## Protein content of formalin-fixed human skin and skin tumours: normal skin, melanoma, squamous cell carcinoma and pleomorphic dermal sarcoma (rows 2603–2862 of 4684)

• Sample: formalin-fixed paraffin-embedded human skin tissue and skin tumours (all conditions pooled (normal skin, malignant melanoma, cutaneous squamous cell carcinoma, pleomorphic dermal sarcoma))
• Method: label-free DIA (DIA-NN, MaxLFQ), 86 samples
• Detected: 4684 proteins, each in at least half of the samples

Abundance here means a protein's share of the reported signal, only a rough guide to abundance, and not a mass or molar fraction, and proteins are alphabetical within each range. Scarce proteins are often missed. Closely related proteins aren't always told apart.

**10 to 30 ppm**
Gene name,Accession,Protein
AACS,Q86V21,Acetoacetyl-CoA synthetase
ABCB7,O75027,"Iron-sulfur clusters transporter ABCB7, mitochondrial"
ABHD11,Q8NFV4,sn-1-specific diacylglycerol lipase ABHD11
ABHD16A,O95870,Phosphatidylserine lipase ABHD16A
ABI3BP,Q7Z7G0,Target of Nesh-SH3
ACADSB,P45954,"Short/branched chain specific acyl-CoA dehydrogenase, mitochondrial"
ACP5,P13686,Tartrate-resistant acid phosphatase type 5
ACSF3,Q4G176,"Malonate--CoA ligase ACSF3, mitochondrial"
ADAM17,P78536,Disintegrin and metalloproteinase domain-containing protein 17
AFM,P43652,Afamin
AGFG1,P52594,Arf-GAP domain and FG repeat-containing protein 1
AGO1,Q9UL18,Protein argonaute-1
AKT2,P31751,RAC-beta serine/threonine-protein kinase
ALDH1A3,P47895,Retinaldehyde dehydrogenase 3
ALOX12B,O75342,"Arachidonate 12-lipoxygenase, 12R-type"
ANO6,Q4KMQ2,Anoctamin-6
AP1G2,O75843,AP-1 complex subunit gamma-like 2
AP3S1,Q92572,AP-3 complex subunit sigma-1
APOO,Q9BUR5,MICOS complex subunit MIC26
ARAF,P10398,Serine/threonine-protein kinase A-Raf
ARL6IP1,Q15041,ADP-ribosylation factor-like protein 6-interacting protein 1
ARL8A,Q96BM9,ADP-ribosylation factor-like protein 8A
ASCC2,Q9H1I8,Activating signal cointegrator 1 complex subunit 2
ATL2,Q8NHH9,Atlastin-2
ATM,Q13315,Serine-protein kinase ATM
ATP2A3,Q93084,Sarcoplasmic/endoplasmic reticulum calcium ATPase 3
BACC1,Q8IXM2,BPTF-associated chromatin complex component 1
BAIAP2,Q9UQB8,BAR/IMD domain-containing adapter protein 2
BCAT2,O15382,"Branched-chain-amino-acid aminotransferase, mitochondrial"
BST1,Q10588,ADP-ribosyl cyclase/cyclic ADP-ribose hydrolase 2
BYSL,Q13895,Bystin
CAP2,P40123,Adenylyl cyclase-associated protein 2
CAPNS2,Q96L46,Calpain small subunit 2
CDC23,Q9UJX2,Cell division cycle protein 23 homolog
CDS2,O95674,Phosphatidate cytidylyltransferase 2
CEP170,Q5SW79,Centrosomal protein of 170 kDa
CFAP20,Q9Y6A4,Cilia- and flagella-associated protein 20
CHAMP1,Q96JM3,Chromosome alignment-maintaining phosphoprotein 1
CHMP3,Q9Y3E7,Charged multivesicular body protein 3
CISD1,Q9NZ45,CDGSH iron-sulfur domain-containing protein 1
CLASP1,Q7Z460,CLIP-associating protein 1
CLCC1,Q96S66,Chloride channel CLIC-like protein 1
CLPTM1,O96005,Putative lipid scramblase CLPTM1
CNOT10,Q9H9A5,CCR4-NOT transcription complex subunit 10
COL6A6,A6NMZ7,Collagen alpha-6(VI) chain
CPPED1,Q9BRF8,Serine/threonine-protein phosphatase CPPED1
CRIP2,P52943,Cysteine-rich protein 2
CST6,Q15828,Cystatin-M
CTSH,P09668,Pro-cathepsin H
CWC15,Q9P013,Spliceosome-associated protein CWC15 homolog
CYB5A,P00167,Cytochrome b5
DBR1,Q9UK59,Lariat debranching enzyme
DCTN4,Q9UJW0,Dynactin subunit 4
DDX18,Q9NVP1,ATP-dependent RNA helicase DDX18
DDX52,Q9Y2R4,Probable ATP-dependent RNA helicase DDX52
DDX56,Q9NY93,Probable ATP-dependent RNA helicase DDX56
DFFA,O00273,DNA fragmentation factor subunit alpha
DMKN,Q6E0U4,Dermokine
DNMT1,P26358,DNA (cytosine-5)-methyltransferase 1
DPP7,Q9UHL4,Dipeptidyl peptidase 2
DST,Q03001,Dystonin
DTX3L,Q8TDB6,E3 ubiquitin-protein ligase DTX3L
ECI2,O75521,Enoyl-CoA delta isomerase 2
EIF2AK2,P19525,"Interferon-induced, double-stranded RNA-activated protein kinase"
EIF3M,Q7L2H7,Eukaryotic translation initiation factor 3 subunit M
EIPR1,Q53HC9,EARP and GARP complex-interacting protein 1
ELP1,O95163,Elongator complex protein 1
EMILIN2,Q9BXX0,EMILIN-2
EPS8L1,Q8TE68,Epidermal growth factor receptor kinase substrate 8-like protein 1
ERAP2,Q6P179,Endoplasmic reticulum aminopeptidase 2
EXOC6B,Q9Y2D4,Exocyst complex component 6B
EXOC7,Q9UPT5,Exocyst complex component 7
EXOSC8,Q96B26,Exosome complex component RRP43
FBXO22,Q8NEZ5,F-box only protein 22
FCGR1A,P12314,High affinity immunoglobulin gamma Fc receptor I
FHL3,Q13643,Four and a half LIM domains protein 3
FIP1L1,Q6UN15,Pre-mRNA 3'-end-processing factor FIP1
FKBP1A,P62942,Peptidyl-prolyl cis-trans isomerase FKBP1A
FTO,Q9C0B1,Alpha-ketoglutarate-dependent dioxygenase FTO
GATD1,Q8NB37,Glutamine amidotransferase-like class 1 domain-containing protein 1
GBF1,Q92538,Golgi-specific brefeldin A-resistance guanine nucleotide exchange factor 1
GCDH,Q92947,"Glutaryl-CoA dehydrogenase, mitochondrial"
GGPS1,O95749,Geranylgeranyl pyrophosphate synthase
GIGYF2,Q6Y7W6,GRB10-interacting GYF protein 2
GIMAP4,Q9NUV9,GTPase IMAP family member 4
GLUL,P15104,Glutamine synthetase
GLYR1,Q49A26,Cytokine-like nuclear factor N-PAC
GNPDA2,Q8TDQ7,Glucosamine-6-phosphate deaminase 2
GOLGB1,Q14789,Golgin subfamily B member 1
GOSR1,O95249,Golgi SNAP receptor complex member 1
GPC1,P35052,Glypican-1
GRK2,P25098,Beta-adrenergic receptor kinase 1
GRSF1,Q12849,G-rich sequence factor 1
GTF2B,Q00403,Transcription initiation factor IIB
GTF3C5,Q9Y5Q8,General transcription factor 3C polypeptide 5
GTPBP1,O00178,GTP-binding protein 1
HEATR3,Q7Z4Q2,HEAT repeat-containing protein 3
HECTD3,Q5T447,E3 ubiquitin-protein ligase HECTD3
HOOK3,Q86VS8,Protein Hook homolog 3
HSPB8,Q9UJY1,Heat shock protein beta-8
IBA57,Q5T440,"Iron-sulfur cluster assembly factor IBA57, mitochondrial"
IGLV3-19,P01714,Immunoglobulin lambda variable 3-19
IGLV3-9,A0A075B6K5,Immunoglobulin lambda variable 3-9
IKBKB,O14920,Inhibitor of nuclear factor kappa-B kinase subunit beta
IKZF4,Q9H2S9,Zinc finger protein Eos
ILVBL,A1L0T0,2-hydroxyacyl-CoA lyase 2
IMPDH1,P20839,Inosine-5'-monophosphate dehydrogenase 1
INF2,Q27J81,Inverted formin-2
INPP5D,Q92835,"Phosphatidylinositol 3,4,5-trisphosphate 5-phosphatase 1"
IRF2BPL,Q9H1B7,Probable E3 ubiquitin-protein ligase IRF2BPL
ITIH5,Q86UX2,Inter-alpha-trypsin inhibitor heavy chain H5
JPT1,Q9UK76,Jupiter microtubule associated homolog 1
KIAA1217,Q5T5P2,Sickle tail protein homolog
LACTB2,Q53H82,Endoribonuclease LACTB2
LAMC2,Q13753,Laminin subunit gamma-2
LARS2,Q15031,"Leucine--tRNA ligase, mitochondrial"
LEMD3,Q9Y2U8,Inner nuclear membrane protein Man1
LMOD1,P29536,Leiomodin-1
LSM1,O15116,U6 snRNA-associated Sm-like protein LSm1
LUC7L3,O95232,Luc7-like protein 3
LYN,P07948,Tyrosine-protein kinase Lyn
MAN2C1,Q9NTJ4,Alpha-mannosidase 2C1
MAP1S,Q66K74,Microtubule-associated protein 1S
MAPK13,O15264,Mitogen-activated protein kinase 13
MARK2,Q7KZI7,Serine/threonine-protein kinase MARK2
MCM4,P33991,DNA replication licensing factor MCM4
MFN2,O95140,Mitofusin-2
MMP2,P08253,72 kDa type IV collagenase
MOV10,Q9HCE1,Helicase MOV-10
MPG,P29372,DNA-3-methyladenine glycosylase
MPI,P34949,Mannose-6-phosphate isomerase
MRC1,P22897,Macrophage mannose receptor 1
MRPL12,P52815,Large ribosomal subunit protein bL12m
MRPL15,Q9P015,Large ribosomal subunit protein uL15m
MRPL17,Q9NRX2,Large ribosomal subunit protein bL17m
MRPL3,P09001,Large ribosomal subunit protein uL3m
MRPL37,Q9BZE1,Large ribosomal subunit protein mL37
MRPL41,Q8IXM3,Large ribosomal subunit protein mL41
MRPL45,Q9BRJ2,Large ribosomal subunit protein mL45
MRPS10,P82664,Small ribosomal subunit protein uS10m
MRPS16,Q9Y3D3,Small ribosomal subunit protein bS16m
MRPS23,Q9Y3D9,Small ribosomal subunit protein mS23
MTOR,P42345,Serine/threonine-protein kinase mTOR
MYO1E,Q12965,Unconventional myosin-Ie
NARS2,Q96I59,Asparaginyl-tRNA synthetase
NCBP1,Q09161,Nuclear cap-binding protein subunit 1
NDUFA7,O95182,NADH dehydrogenase [ubiquinone] 1 alpha subcomplex subunit 7
NDUFB1,O75438,NADH dehydrogenase [ubiquinone] 1 beta subcomplex subunit 1
NPTN,Q9Y639,Neuroplastin
NSA2,O95478,Ribosome biogenesis protein NSA2 homolog
NT5C,Q8TCD5,"5'(3')-deoxyribonucleotidase, cytosolic type"
NUDT19,A8MXV4,Acyl-coenzyme A diphosphatase NUDT19
OPLAH,O14841,5-oxoprolinase
OSBPL1A,Q9BXW6,Oxysterol-binding protein-related protein 1
PACS1,Q6VY07,Phosphofurin acidic cluster sorting protein 1
PARP10,Q53GL7,Protein mono-ADP-ribosyltransferase PARP10
PBXIP1,Q96AQ6,Pre-B-cell leukemia transcription factor-interacting protein 1
PELP1,Q8IZL8,"Proline-, glutamic acid- and leucine-rich protein 1"
PGGT1B,P53609,Geranylgeranyl transferase type-1 subunit beta
PGM2L1,Q6PCE3,"Glucose 1,6-bisphosphate synthase"
PGM5,Q15124,Phosphoglucomutase-like protein 5
PIGK,Q92643,GPI-anchor transamidase
PIGS,Q96S52,GPI-anchor transamidase component PIGS
PIK3C2A,O00443,Phosphatidylinositol 4-phosphate 3-kinase C2 domain-containing subunit alpha
PLCB3,Q01970,"1-phosphatidylinositol 4,5-bisphosphate phosphodiesterase beta-3"
PLCD1,P51178,"1-phosphatidylinositol 4,5-bisphosphate phosphodiesterase delta-1"
PLRG1,O43660,Pleiotropic regulator 1
POLR2A,P24928,DNA-directed RNA polymerase II subunit RPB1
POLR2H,P52434,"DNA-directed RNA polymerases I, II, and III subunit RPABC3"
PPIF,P30405,"Peptidyl-prolyl cis-trans isomerase F, mitochondrial"
PSEN1,P49768,Presenilin-1
PSIP1,O75475,PC4 and SFRS1-interacting protein
PSMG2,Q969U7,Proteasome assembly chaperone 2
PTGIS,Q16647,Prostacyclin synthase
PTK2,Q05397,Focal adhesion kinase 1
PUM1,Q14671,Pumilio homolog 1
PUS1,Q9Y606,Pseudouridylate synthase 1 homolog
PYCR3,Q53H96,Pyrroline-5-carboxylate reductase 3
PYM1,Q9BRP8,Partner of Y14 and mago
RAB12,Q6IQ22,Ras-related protein Rab-12
RAB27B,O00194,Ras-related protein Rab-27B
RABGGTA,Q92696,Geranylgeranyl transferase type-2 subunit alpha
RBBP7,Q16576,Histone-binding protein RBBP7
RBM10,P98175,RNA-binding protein 10
RCC1L,Q96I51,RCC1-like G exchanging factor-like protein
RETREG3,Q86VR2,Reticulophagy regulator 3
RETSAT,Q6NUM9,"All-trans-retinol 13,14-reductase"
RFC5,P40937,Replication factor C subunit 5
RFT1,Q96AA3,Man(5)GlcNAc(2)-PP-dolichol translocation protein RFT1
RFTN1,Q14699,Raftlin
RIN1,Q13671,Ras and Rab interactor 1
RIPK1,Q13546,Receptor-interacting serine/threonine-protein kinase 1
RMDN1,Q96DB5,Regulator of microtubule dynamics protein 1
ROCK1,Q13464,Rho-associated protein kinase 1
RPIA,P49247,Ribose-5-phosphate isomerase
RRM2B,Q7LG56,Ribonucleoside-diphosphate reductase subunit M2 B
S100A7A,Q86SG5,Protein S100-A7A
SAP18,O00422,Histone deacetylase complex subunit SAP18
SBSN,Q6UWP8,Suprabasin
SCAMP3,O14828,Secretory carrier-associated membrane protein 3
SDR9C7,Q8NEX9,Short-chain dehydrogenase/reductase family 9C member 7
SGPL1,O95470,Sphingosine-1-phosphate lyase 1
SKIC3,Q6PGP7,Superkiller complex protein 3
SLC12A4,Q9UP95,Solute carrier family 12 member 4
SLC1A4,P43007,Neutral amino acid transporter A
SLC25A22,Q9H936,Mitochondrial glutamate carrier 1
SLC27A1,Q6PCB7,Long-chain fatty acid transport protein 1
SLC30A7,Q8NEW0,Zinc transporter 7
SLC35A4,L0R6Q1,SLC35A4 upstream open reading frame protein
SLC44A1,Q8WWI5,Choline transporter-like protein 1
SMAD2,Q15796,Mothers against decapentaplegic homolog 2
SMARCC1,Q92922,SWI/SNF complex subunit SMARCC1
SMARCD2,Q92925,SWI/SNF-related matrix-associated actin-dependent regulator of chromatin subfamily D member 2
SMNDC1,O75940,Survival of motor neuron-related-splicing factor 30
SMPD4,Q9NXE4,Sphingomyelin phosphodiesterase 4
SMURF1,Q9HCE7,E3 ubiquitin-protein ligase SMURF1
SNAP23,O00161,Synaptosomal-associated protein 23
SNX18,Q96RF0,Sorting nexin-18
SPARC,P09486,SPARC
SPTBN2,O15020,"Spectrin beta chain, non-erythrocytic 2"
SRSF10,O75494,Serine/arginine-rich splicing factor 10
SRSF11,Q05519,Serine/arginine-rich splicing factor 11
STX8,Q9UNK0,Syntaxin-8
SULT1A1,P50225,Sulfotransferase 1A1
SYK,P43405,Tyrosine-protein kinase SYK
SYNE1,Q8NF91,Nesprin-1
SYNE2,Q8WXH0,Nesprin-2
SYNE3,Q6ZMZ3,Nesprin-3
TAOK3,Q9H2K8,Serine/threonine-protein kinase TAO3
TBC1D15,Q8TC07,TBC1 domain family member 15
TBC1D9B,Q66K14,TBC1 domain family member 9B
TBL2,Q9Y4P3,Transducin beta-like protein 2
TCIRG1,Q13488,V-type proton ATPase 116 kDa subunit a 3
TGFB1,P01137,Transforming growth factor beta-1 proprotein
THEMIS2,Q5TEJ8,Protein THEMIS2
TIMM50,Q3ZCQ8,Mitochondrial import inner membrane translocase subunit TIM50
TLE3,Q04726,Transducin-like enhancer protein 3
TLN2,Q9Y4G6,Talin-2
TMEM214,Q6NUQ4,Transmembrane protein 214
TMEM263,Q8WUH6,Transmembrane protein 263
TNFAIP2,Q03169,Tumor necrosis factor alpha-induced protein 2
TNPO3,Q9Y5L0,Transportin-3
TRIP12,Q14669,E3 ubiquitin-protein ligase TRIP12
TSSC4,Q9Y5U2,U5 small nuclear ribonucleoprotein TSSC4
TXLNA,P40222,Alpha-taxilin
UBA5,Q9GZZ9,Ubiquitin-like modifier-activating enzyme 5
UBA7,P41226,Ubiquitin-like modifier-activating enzyme 7
UBE2O,Q9C0C9,(E3-independent) E2 ubiquitin-conjugating enzyme
UBE4A,Q14139,Ubiquitin conjugation factor E4 A
VPS51,Q9UID3,Vacuolar protein sorting-associated protein 51 homolog
WASHC2C,Q9Y4E1,WASH complex subunit 2C
WASHC4,Q2M389,WASH complex subunit 4
WDR11,Q9BZH6,WD repeat-containing protein 11
WDR26,Q9H7D7,WD repeat-containing protein 26
WDR36,Q8NI36,WD repeat-containing protein 36
WFS1,O76024,Wolframin
WRNIP1,Q96S55,ATPase WRNIP1
XPOT,O43592,Exportin-T
XRN1,Q8IZH2,5'-3' exoribonuclease 1
YTHDF3,Q7Z739,YTH domain-containing family protein 3